MXAN_5297, Putative lipoprotein in Myxococcus xanthus

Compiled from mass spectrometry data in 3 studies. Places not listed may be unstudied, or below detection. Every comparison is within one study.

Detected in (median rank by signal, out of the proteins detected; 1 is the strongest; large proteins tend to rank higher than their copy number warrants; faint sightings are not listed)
• cultured cells: #220 of 4300 (3 studies, 45 to 250)

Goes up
• ddiA deletion vs wild type, in exponentially growing suspension cultures of Myxococcus xanthus DK1622 in CTT medium: 2.1× (n=4)
• ddiA deletion vs wild type, both treated with mitomycin C for 5 h, in exponentially growing suspension cultures of Myxococcus xanthus DK1622 in CTT medium: 1.9× (n=4)